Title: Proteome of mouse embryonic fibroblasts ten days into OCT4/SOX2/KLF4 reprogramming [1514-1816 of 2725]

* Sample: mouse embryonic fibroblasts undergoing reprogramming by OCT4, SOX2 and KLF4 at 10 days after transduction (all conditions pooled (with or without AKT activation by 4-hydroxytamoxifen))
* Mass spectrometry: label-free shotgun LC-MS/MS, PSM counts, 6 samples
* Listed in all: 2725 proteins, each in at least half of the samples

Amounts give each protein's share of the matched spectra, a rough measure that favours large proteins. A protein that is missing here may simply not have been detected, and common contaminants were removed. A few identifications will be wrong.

rank	symbol	protein	amount (%)	seen in
1514	Anp32e	Acidic leucine-rich nuclear phosphoprotein 32 family member E	0.013	6/6
1515	Bcat1	Branched-chain-amino-acid aminotransferase, cytosolic	0.013	6/6
1516	Csnk2a2	Casein kinase II subunit alpha'	0.013	6/6
1517	Ociad2	OCIA domain-containing protein 2	0.013	6/6
1518	Aldh1b1	Aldehyde dehydrogenase X, mitochondrial	0.013	6/6
1519	Usp7	Ubiquitin carboxyl-terminal hydrolase 7	0.013	6/6
1520	Rdh11	Retinol dehydrogenase 11	0.013	6/6
1521	Snx7	Sorting nexin-7	0.013	6/6
1522	Dbn1	Drebrin	0.013	6/6
1523	Arhgap17	Rho GTPase-activating protein 17	0.013	6/6
1524	Acsl5	Long-chain-fatty-acid--CoA ligase 5	0.013	6/6
1525	Skic8	Superkiller complex protein 8	0.013	6/6
1526	Eci2	Enoyl-CoA delta isomerase 2	0.013	6/6
1527	Xpo5	Exportin-5	0.013	6/6
1528	Eif1a	Eukaryotic translation initiation factor 1A	0.013	6/6
1529	Cdk1	Cyclin-dependent kinase 1	0.013	6/6
1530	Map2k2	Dual specificity mitogen-activated protein kinase kinase 2	0.013	6/6
1531	Ptpn23	Tyrosine-protein phosphatase non-receptor type 23	0.013	6/6
1532	Timm50	Mitochondrial import inner membrane translocase subunit TIM50	0.013	6/6
1533	Sub1	Activated RNA polymerase II transcriptional coactivator p15	0.013	6/6
1534	Pfdn5	Prefoldin subunit 5	0.013	6/6
1535	Vbp1	Prefoldin subunit 3	0.013	6/6
1536	Pef1	Peflin	0.013	6/6
1537	Cstf2	Cleavage stimulation factor subunit 2	0.013	6/6
1538	Man2b2	Epididymis-specific alpha-mannosidase	0.013	5/6
1539	Map2k3	Dual specificity mitogen-activated protein kinase kinase 3	0.013	5/6
1540	Ttn	Titin	0.013	6/6
1541	Rala	Ras-related protein Ral-A	0.013	6/6
1542	Ivd	Isovaleryl-CoA dehydrogenase, mitochondrial	0.013	6/6
1543	Prkra	Interferon-inducible double-stranded RNA-dependent protein kinase activator A	0.013	6/6
1544	Samm50	Sorting and assembly machinery component 50 homolog	0.012	6/6
1545	Creld1	Protein disulfide isomerase Creld1	0.012	6/6
1546	Podxl	Podocalyxin	0.012	6/6
1547	Erc1	ELKS/Rab6-interacting/CAST family member 1	0.012	6/6
1548	Cdipt	CDP-diacylglycerol--inositol 3-phosphatidyltransferase	0.012	6/6
1549	Safb	Scaffold attachment factor B1	0.012	6/6
1550	Dhrs7	Dehydrogenase/reductase SDR family member 7	0.012	6/6
1551	Klc4	Kinesin light chain 4	0.012	6/6
1552	Rsl1d1	Ribosomal L1 domain-containing protein 1	0.012	6/6
1553	Abracl	Costars family protein ABRACL	0.012	6/6
1554	Ndufa5	NADH dehydrogenase [ubiquinone] 1 alpha subcomplex subunit 5	0.012	6/6
1555	Urod	Uroporphyrinogen decarboxylase	0.012	6/6
1556	Cops8	COP9 signalosome complex subunit 8	0.012	6/6
1557	Atp5f1d	ATP synthase F(1) complex subunit delta, mitochondrial	0.012	6/6
1558	Magoh	Protein mago nashi homolog	0.012	6/6
1559	Pmm2	Phosphomannomutase 2	0.012	6/6
1560	Nit2	Omega-amidase NIT2	0.012	6/6
1561	Ndufa7	NADH dehydrogenase [ubiquinone] 1 alpha subcomplex subunit 7	0.012	6/6
1562	Klc2	Kinesin light chain 2	0.012	6/6
1563	Phpt1	14 kDa phosphohistidine phosphatase	0.012	6/6
1564	Cyc1	Cytochrome c1, heme protein, mitochondrial	0.012	6/6
1565	Uqcrq	Cytochrome b-c1 complex subunit 8	0.012	6/6
1566	Lin7c	Protein lin-7 homolog C	0.012	6/6
1567	Blmh	Bleomycin hydrolase	0.012	6/6
1568	Ndrg1	Protein NDRG1	0.012	6/6
1569	Memo1	Protein MEMO1	0.012	6/6
1570	RtcA	RNA 3'-terminal phosphate cyclase	0.012	6/6
1571	Rap2c	Ras-related protein Rap-2c	0.012	6/6
1572	Ndufs8	NADH dehydrogenase [ubiquinone] iron-sulfur protein 8, mitochondrial	0.012	6/6
1573	Cisd1	CDGSH iron-sulfur domain-containing protein 1	0.012	6/6
1574	Sarnp	SAP domain-containing ribonucleoprotein	0.012	6/6
1575	H6pd	GDH/6PGL endoplasmic bifunctional protein	0.012	6/6
1576	Nucb2	Nucleobindin-2	0.012	6/6
1577	Mbnl1	Muscleblind-like protein 1	0.012	6/6
1578	Nploc4	Nuclear protein localization protein 4 homolog	0.012	6/6
1579	Srpra	Signal recognition particle receptor subunit alpha	0.012	6/6
1580	Gmppb	Mannose-1-phosphate guanylyltransferase catalytic subunit beta	0.012	6/6
1581	Msi2	RNA-binding protein Musashi homolog 2	0.012	6/6
1582	Tbcd	Tubulin-specific chaperone D	0.012	6/6
1583	Cyrib	CYFIP-related Rac1 interactor B	0.012	6/6
1584	Ube2d3	Ubiquitin-conjugating enzyme E2 D3	0.012	6/6
1585	Cnot1	CCR4-NOT transcription complex subunit 1	0.012	6/6
1586	Acyp2	Acylphosphatase-2	0.012	6/6
1587	Psmb6	Proteasome subunit beta type-6	0.012	6/6
1588	Cisd3	CDGSH iron-sulfur domain-containing protein 3, mitochondrial	0.012	6/6
1589	Rab12	Ras-related protein Rab-12	0.012	6/6
1590	Arfgap2	ADP-ribosylation factor GTPase-activating protein 2	0.012	6/6
1591	Ndufa2	NADH dehydrogenase [ubiquinone] 1 alpha subcomplex subunit 2	0.012	6/6
1592	Cpt1a	Carnitine O-palmitoyltransferase 1, liver isoform	0.012	6/6
1593	Ndufa13	NADH dehydrogenase [ubiquinone] 1 alpha subcomplex subunit 13	0.012	6/6
1594	Cmpk2	UMP-CMP kinase 2, mitochondrial	0.012	5/6
1595	Spcs2	Signal peptidase complex subunit 2	0.012	6/6
1596	Timm44	Mitochondrial import inner membrane translocase subunit TIM44	0.012	6/6
1597	Pcmt1	Protein-L-isoaspartate(D-aspartate) O-methyltransferase	0.012	6/6
1598	Dynlt1	Dynein light chain Tctex-type 1	0.012	6/6
1599	Ptpn1	Tyrosine-protein phosphatase non-receptor type 1	0.012	6/6
1600	Oas2	2'-5'-oligoadenylate synthase 2	0.011	3/6
1601	Znf326	DBIRD complex subunit ZNF326	0.011	6/6
1602	Nipsnap1	Protein NipSnap homolog 1	0.011	6/6
1603	Uba5	Ubiquitin-like modifier-activating enzyme 5	0.011	6/6
1604	Endod1	Endonuclease domain-containing 1 protein	0.011	6/6
1605	Marcksl1	MARCKS-related protein	0.011	6/6
1606	M6pr	Cation-dependent mannose-6-phosphate receptor	0.011	6/6
1607	Cbr2	Carbonyl reductase [NADPH] 2	0.011	5/6
1608	Snx9	Sorting nexin-9	0.011	6/6
1609	Pak1	Serine/threonine-protein kinase PAK 1	0.011	6/6
1610	Usp39	Ubiquitin carboxyl-terminal hydrolase 39	0.011	6/6
1611	Rplp1	Large ribosomal subunit protein P1	0.011	6/6
1612	Sar1a	Small COPII coat GTPase SAR1A	0.011	6/6
1613	Washc5	WASH complex subunit 5	0.011	6/6
1614	Myl6b	Myosin light chain 6B	0.011	6/6
1615	Cdc123	Translation initiation factor eIF2 assembly protein	0.011	6/6
1616	Clic5	Chloride intracellular channel protein 5	0.011	6/6
1617	Ufc1	Ubiquitin-fold modifier-conjugating enzyme 1	0.011	6/6
1618	Usp4	Ubiquitin carboxyl-terminal hydrolase 4	0.011	6/6
1619	Mtnd1	NADH-ubiquinone oxidoreductase chain 1	0.011	6/6
1620	Tsnax	Translin-associated protein X	0.011	6/6
1621	Ggh	Gamma-glutamyl hydrolase	0.011	6/6
1622	Fkbp2	Peptidyl-prolyl cis-trans isomerase FKBP2	0.011	6/6
1623	Drg1	Developmentally-regulated GTP-binding protein 1	0.011	6/6
1624	Ccar2	Cell cycle and apoptosis regulator protein 2	0.011	6/6
1625	Sh3bgrl3	SH3 domain-binding glutamic acid-rich-like protein 3	0.011	6/6
1626	Smpdl3a	Cyclic GMP-AMP phosphodiesterase SMPDL3A	0.011	6/6
1627	Ciapin1	Anamorsin	0.011	6/6
1628	Hsd17b7	3-keto-steroid reductase/17-beta-hydroxysteroid dehydrogenase 7	0.011	5/6
1629	Stxbp1	Syntaxin-binding protein 1	0.011	6/6
1630	Dad1	Dolichyl-diphosphooligosaccharide--protein glycosyltransferase subunit DAD1	0.011	6/6
1631	Surf4	Surfeit locus protein 4	0.011	6/6
1632	Hspb8	Heat shock protein beta-8	0.011	6/6
1633	Fkbp1a	Peptidyl-prolyl cis-trans isomerase FKBP1A	0.011	6/6
1634	Aldh4a1	Delta-1-pyrroline-5-carboxylate dehydrogenase, mitochondrial	0.011	6/6
1635	Acin1	Apoptotic chromatin condensation inducer in the nucleus	0.011	5/6
1636	Wnk1	Serine/threonine-protein kinase WNK1	0.011	6/6
1637	Apool	MICOS complex subunit Mic27	0.011	6/6
1638	Tsfm	Elongation factor Ts, mitochondrial	0.011	6/6
1639	Ube2d2	Ubiquitin-conjugating enzyme E2 D2	0.011	6/6
1640	Xrn2	5'-3' exoribonuclease 2	0.011	6/6
1641	Chtop	Chromatin target of PRMT1 protein	0.011	6/6
1642	Timm13	Mitochondrial import inner membrane translocase subunit Tim13	0.011	6/6
1643	Chmp1b1	Charged multivesicular body protein 1B1	0.011	6/6
1644	Mtrex	Exosome RNA helicase MTR4	0.011	6/6
1645	Huwe1	E3 ubiquitin-protein ligase HUWE1	0.011	6/6
1646	Luc7l3	Luc7-like protein 3	0.011	6/6
1647	Map7d1	MAP7 domain-containing protein 1	0.011	6/6
1648	Exoc4	Exocyst complex component 4	0.011	6/6
1649	Mob1b	MOB kinase activator 1B	0.011	6/6
1650	Plcb3	1-phosphatidylinositol 4,5-bisphosphate phosphodiesterase beta-3	0.011	6/6
1651	Ndufb5	NADH dehydrogenase [ubiquinone] 1 beta subcomplex subunit 5, mitochondrial	0.011	6/6
1652	Rpl34	Large ribosomal subunit protein eL34	0.011	6/6
1653	Stat2	Signal transducer and activator of transcription 2	0.011	3/6
1654	Cpne2	Copine-2	0.011	6/6
1655	Smarce1	SWI/SNF-related matrix-associated actin-dependent regulator of chromatin subfamily E member 1	0.011	6/6
1656	Prpf31	U4/U6 small nuclear ribonucleoprotein Prp31	0.011	5/6
1657	Gpx7	Glutathione peroxidase 7	0.011	6/6
1658	Smarcc1	SWI/SNF complex subunit SMARCC1	0.011	6/6
1659	Uqcr10	Cytochrome b-c1 complex subunit 9	0.011	6/6
1660	Mrc2	C-type mannose receptor 2	0.011	6/6
1661	Pafah1b3	Platelet-activating factor acetylhydrolase IB subunit alpha1	0.011	6/6
1662	Btf3l4	Transcription factor BTF3 homolog 4	0.011	6/6
1663	Ube2h	Ubiquitin-conjugating enzyme E2 H	0.011	6/6
1664	Prkag1	5'-AMP-activated protein kinase subunit gamma-1	0.011	6/6
1665	Ilvbl	2-hydroxyacyl-CoA lyase 2	0.011	6/6
1666	Cox6c	Cytochrome c oxidase subunit 6C	0.011	6/6
1667	Nt5e	5'-nucleotidase	0.011	5/6
1668	Cpq	Carboxypeptidase Q	0.011	6/6
1669	Ctsl	Procathepsin L	0.011	6/6
1670	Acad8	Isobutyryl-CoA dehydrogenase, mitochondrial	0.011	6/6
1671	Erlin1	Erlin-1	0.011	6/6
1672	Tmed3	Transmembrane emp24 domain-containing protein 3	0.011	6/6
1673	Ptrh2	Peptidyl-tRNA hydrolase 2, mitochondrial	0.011	6/6
1674	Uqcrb	Cytochrome b-c1 complex subunit 7	0.011	6/6
1675	Tdh	L-threonine 3-dehydrogenase, mitochondrial	0.011	3/6
1676	Rae1	mRNA export factor	0.011	5/6
1677	Selenbp1	Methanethiol oxidase	0.01	5/6
1678	Stk38	Serine/threonine-protein kinase 38	0.01	6/6
1679	Bicd2	Protein bicaudal D homolog 2	0.01	6/6
1680	Grhpr	Glyoxylate reductase/hydroxypyruvate reductase	0.01	6/6
1681	Niban1	Protein Niban 1	0.01	5/6
1682	Actl6a	Actin-like protein 6A	0.01	6/6
1683	Ppp2r5c	Serine/threonine-protein phosphatase 2A 56 kDa regulatory subunit gamma isoform	0.01	6/6
1684	Ist1	IST1 homolog	0.01	6/6
1685	Golim4	Golgi integral membrane protein 4	0.01	6/6
1686	Afdn	Afadin	0.01	6/6
1687	Tor1aip1	Torsin-1A-interacting protein 1	0.01	6/6
1688	Vamp3	Vesicle-associated membrane protein 3	0.01	6/6
1689	Larp1	La-related protein 1	0.01	6/6
1690	Luc7l2	Putative RNA-binding protein Luc7-like 2	0.01	6/6
1691	Prune1	Exopolyphosphatase PRUNE1	0.01	6/6
1692	Necap2	Adaptin ear-binding coat-associated protein 2	0.01	6/6
1693	Plpbp	Pyridoxal phosphate homeostasis protein	0.01	6/6
1694	Dhrs4	Dehydrogenase/reductase SDR family member 4	0.01	6/6
1695	Snrpf	Small nuclear ribonucleoprotein F	0.01	6/6
1696	Rbm8a	RNA-binding protein 8A	0.01	6/6
1697	Gpx1	Glutathione peroxidase 1	0.01	5/6
1698	Sbspon	Somatomedin-B and thrombospondin type-1 domain-containing protein	0.01	6/6
1699	Emc7	Endoplasmic reticulum membrane protein complex subunit 7	0.01	6/6
1700	Rragc	Ras-related GTP-binding protein C	0.01	6/6
1701	Jpt2	Jupiter microtubule associated homolog 2	0.01	6/6
1702	Chordc1	Cysteine and histidine-rich domain-containing protein 1	0.01	6/6
1703	Acap2	Arf-GAP with coiled-coil, ANK repeat and PH domain-containing protein 2	0.01	6/6
1704	Nup98	Nuclear pore complex protein Nup98-Nup96	0.01	6/6
1705	Timp3	Metalloproteinase inhibitor 3	0.01	6/6
1706	Crip1	Cysteine-rich protein 1	0.01	6/6
1707	Snrpe	Small nuclear ribonucleoprotein E	0.01	6/6
1708	Ppih	Peptidyl-prolyl cis-trans isomerase H	0.01	6/6
1709	Fundc2	FUN14 domain-containing protein 2	0.01	6/6
1710	Paip1	Polyadenylate-binding protein-interacting protein 1	0.01	6/6
1711	Lrrc47	Leucine-rich repeat-containing protein 47	0.01	6/6
1712	Pycard	Apoptosis-associated speck-like protein containing a CARD	0.01	6/6
1713	Itpr1	Inositol 1,4,5-trisphosphate-gated calcium channel ITPR1	0.01	5/6
1714	Rap2b	Ras-related protein Rap-2b	0.01	6/6
1715	Pfdn6	Prefoldin subunit 6	0.01	6/6
1716	Tmem33	Transmembrane protein 33	0.01	6/6
1717	Uqcrh	Cytochrome b-c1 complex subunit 6, mitochondrial	0.01	6/6
1718	Ccar1	Cell division cycle and apoptosis regulator protein 1	0.01	6/6
1719	Cdkn1c	Cyclin-dependent kinase inhibitor 1C	0.01	5/6
1720	Cavin2	Caveolae-associated protein 2	0.01	6/6
1721	Ckmt1	Creatine kinase U-type, mitochondrial	0.01	6/6
1722	Acyp1	Acylphosphatase-1	0.01	6/6
1723	Hibch	3-hydroxyisobutyryl-CoA hydrolase, mitochondrial	0.01	6/6
1724	Atad1	Outer mitochondrial transmembrane helix translocase	0.01	6/6
1725	Sdhd	Succinate dehydrogenase [ubiquinone] cytochrome b small subunit, mitochondrial	0.01	6/6
1726	Uqcrfs1	Cytochrome b-c1 complex subunit Rieske, mitochondrial	0.0099	6/6
1727	Arpin	Arpin	0.0099	6/6
1728	Vps45	Vacuolar protein sorting-associated protein 45	0.0099	6/6
1729	Gltp	Glycolipid transfer protein	0.0099	6/6
1730	Ube2z	Ubiquitin-conjugating enzyme E2 Z	0.0099	6/6
1731	Trnt1	CCA tRNA nucleotidyltransferase 1, mitochondrial	0.0099	6/6
1732	Pgm3	Phosphoacetylglucosamine mutase	0.0099	6/6
1733	Pnn	Pinin	0.0099	6/6
1734	Nenf	Neudesin	0.0099	5/6
1735	Impdh1	Inosine-5'-monophosphate dehydrogenase 1	0.0099	6/6
1736	Ero1b	ERO1-like protein beta	0.0093	5/6
1737	Brk1	Protein BRICK1	0.0093	6/6
1738	Camk1	Calcium/calmodulin-dependent protein kinase type 1	0.0093	6/6
1739	Sec63	Translocation protein SEC63 homolog	0.0093	6/6
1740	Inpp1	Inositol polyphosphate 1-phosphatase	0.0093	6/6
1741	Vps35l	VPS35 endosomal protein-sorting factor-like	0.0093	6/6
1742	Celf1	CUGBP Elav-like family member 1	0.0093	6/6
1743	Hmox1	Heme oxygenase 1	0.0093	6/6
1744	Tbl2	Transducin beta-like protein 2	0.0093	6/6
1745	Arpp19	cAMP-regulated phosphoprotein 19	0.0093	6/6
1746	Snap47	Synaptosomal-associated protein 47	0.0093	6/6
1747	Sdf4	45 kDa calcium-binding protein	0.0092	5/6
1748	Hspa14	Heat shock 70 kDa protein 14	0.0092	5/6
1749	Dnajc3	DnaJ homolog subfamily C member 3	0.0092	6/6
1750	Pelp1	Proline-, glutamic acid- and leucine-rich protein 1	0.0092	6/6
1751	Hectd1	E3 ubiquitin-protein ligase HECTD1	0.0092	6/6
1752	Lsm2	U6 snRNA-associated Sm-like protein LSm2	0.0092	6/6
1753	Dnajb4	DnaJ homolog subfamily B member 4	0.0092	6/6
1754	Copz1	Coatomer subunit zeta-1	0.0092	6/6
1755	Agfg1	Arf-GAP domain and FG repeat-containing protein 1	0.0092	6/6
1756	Dclk1	Serine/threonine-protein kinase DCLK1	0.0092	6/6
1757	Ptbp2	Polypyrimidine tract-binding protein 2	0.0092	6/6
1758	Atp5f1e	ATP synthase F(1) complex subunit epsilon, mitochondrial	0.0092	6/6
1759	Mdp1	Magnesium-dependent phosphatase 1	0.0092	6/6
1760	Micu1	Calcium uptake protein 1, mitochondrial	0.0092	6/6
1761	Hmgb3	High mobility group protein B3	0.0091	5/6
1762	Bcat2	Branched-chain-amino-acid aminotransferase, mitochondrial	0.0091	6/6
1763	Pofut1	GDP-fucose protein O-fucosyltransferase 1	0.0091	6/6
1764	Clint1	Clathrin interactor 1	0.0091	6/6
1765	Lamtor2	Ragulator complex protein LAMTOR2	0.0091	6/6
1766	Pbxip1	Pre-B-cell leukemia transcription factor-interacting protein 1	0.0091	6/6
1767	Smarca4	SWI/SNF-related matrix-associated actin-dependent regulator of chromatin subfamily A member 4	0.0091	6/6
1768	Smarca2	SWI/SNF-related matrix-associated actin-dependent regulator of chromatin subfamily A member 2	0.0091	6/6
1769	Ppm1a	Protein phosphatase 1A	0.0091	6/6
1770	Stam	Signal transducing adapter molecule 1	0.0091	6/6
1771	Igbp1	Immunoglobulin-binding protein 1	0.0091	6/6
1772	Pdhx	Pyruvate dehydrogenase protein X component, mitochondrial	0.0091	6/6
1773	Pfdn2	Prefoldin subunit 2	0.0091	6/6
1774	Psmd9	26S proteasome non-ATPase regulatory subunit 9	0.0091	5/6
1775	Tmem14c	Transmembrane protein 14C	0.0091	6/6
1776	Ndufs4	NADH dehydrogenase [ubiquinone] iron-sulfur protein 4, mitochondrial	0.0091	6/6
1777	Txn2	Thioredoxin, mitochondrial	0.0091	6/6
1778	Tia1	Cytotoxic granule associated RNA binding protein TIA1	0.0091	6/6
1779	Pakap	PALM2-AKAP2 fusion protein	0.0091	6/6
1780	Abcd3	ATP-binding cassette sub-family D member 3	0.0091	6/6
1781	Ncstn	Nicastrin	0.0091	6/6
1782	Man2b1	Lysosomal alpha-mannosidase	0.0091	6/6
1783	Pgpep1	Pyroglutamyl-peptidase 1	0.0091	6/6
1784	Bcl2l13	Bcl-2-like protein 13	0.0091	6/6
1785	Igf2bp1	Insulin-like growth factor 2 mRNA-binding protein 1	0.0091	6/6
1786	Ndufs6	NADH dehydrogenase [ubiquinone] iron-sulfur protein 6, mitochondrial	0.0091	6/6
1787	Eif2ak2	Interferon-induced, double-stranded RNA-activated protein kinase	0.0091	5/6
1788	Arfgap3	ADP-ribosylation factor GTPase-activating protein 3	0.0091	6/6
1789	Nudt5	ADP-sugar pyrophosphatase	0.0091	6/6
1790	Fam114a2	Protein FAM114A2	0.0091	6/6
1791	Tra2a	Transformer-2 protein homolog alpha	0.0091	6/6
1792	Ano6	Anoctamin-6	0.0091	6/6
1793	Spcs3	Signal peptidase complex subunit 3	0.0091	6/6
1794	Ddx46	Probable ATP-dependent RNA helicase DDX46	0.0091	6/6
1795	Ppp6r3	Serine/threonine-protein phosphatase 6 regulatory subunit 3	0.0091	6/6
1796	Basp1	Brain acid soluble protein 1	0.0091	6/6
1797	Vamp2	Vesicle-associated membrane protein 2	0.0091	6/6
1798	P3h4	Endoplasmic reticulum protein SC65	0.009	5/6
1799	Gk	Glycerol kinase	0.009	5/6
1800	Ccnd1	G1/S-specific cyclin-D1	0.009	6/6
1801	Gls	Glutaminase kidney isoform, mitochondrial	0.009	5/6
1802	Gatd1	Glutamine amidotransferase-like class 1 domain-containing protein 1	0.009	6/6
1803	Fads2	Acyl-CoA 6-desaturase	0.009	6/6
1804	Sox21	Transcription factor SOX-21	0.009	5/6
1805	Pxn	Paxillin	0.009	5/6
1806	Nagk	N-acetyl-D-glucosamine kinase	0.009	6/6
1807	Cdc5l	Cell division cycle 5-like protein	0.009	5/6
1808	Rraga	Ras-related GTP-binding protein A	0.009	6/6
1809	Atp6v0a1	V-type proton ATPase 116 kDa subunit a 1	0.009	6/6
1810	Hook3	Protein Hook homolog 3	0.0084	6/6
1811	Ago2	Protein argonaute-2	0.0084	6/6
1812	P3h3	Prolyl 3-hydroxylase 3	0.0083	6/6
1813	Ankfy1	Rabankyrin-5	0.0083	6/6
1814	Ndufs5	NADH dehydrogenase [ubiquinone] iron-sulfur protein 5	0.0083	6/6
1815	Snap23	Synaptosomal-associated protein 23	0.0083	6/6
1816	Arl6ip1	ADP-ribosylation factor-like protein 6-interacting protein 1	0.0083	6/6